Far upstream element-binding protein 2 (KHSRP), Macaca mulatta

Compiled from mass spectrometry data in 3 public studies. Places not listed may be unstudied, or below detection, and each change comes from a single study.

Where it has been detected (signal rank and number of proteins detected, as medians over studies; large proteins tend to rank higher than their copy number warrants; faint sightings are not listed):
- stomach: no. 99 of 6600 (1 study)
- thymus: no. 260 of 6800 (1 study)
- fallopian tube: no. 350 of 6400 (1 study)
- ovary: no. 310 of 4400 (1 study)
- skin of back: no. 360 of 5300 (1 study)
- uterus: no. 350 of 4800 (1 study)
- spleen: no. 450 of 6400 (1 study)
- pituitary gland: no. 510 of 7200 (1 study)
- adrenal gland: no. 520 of 7100 (1 study)
- cecum: no. 570 of 6500 (1 study)
- ileocecum: no. 560 of 5300 (1 study)
- duodenum: no. 590 of 5900 (1 study)
- thyroid gland: no. 680 of 5000 (1 study)
- pancreas: no. 710 of 5300 (1 study)
- superior temporal gyrus: no. 770 of 6000 (1 study)
- supramarginal gyrus: no. 780 of 6200 (1 study)
- kidney: no. 790 of 5900 (1 study)
- frontal pole: no. 850 of 6000 (1 study)
- carotid artery: no. 780 of 4500 (1 study)
- hippocampus: no. 930 of 5800 (1 study)
- facial skin: no. 750 of 3400 (1 study)
- liver: no. 970 of 4900 (1 study)
- femoral artery: no. 860 of 3500 (1 study)
- primary visual cortex: no. 540 of 1200 (1 study)
- hypothalamus: no. 1300 of 6100 (1 study)
- entorhinal cortex: no. 700 of 1300 (1 study)
- heart: no. 1600 of 3300 (1 study)

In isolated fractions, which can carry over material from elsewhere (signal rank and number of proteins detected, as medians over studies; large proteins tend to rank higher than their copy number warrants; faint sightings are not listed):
- prefrontal cortex, heat-stable fraction: no. 33 of 1200 (1 study)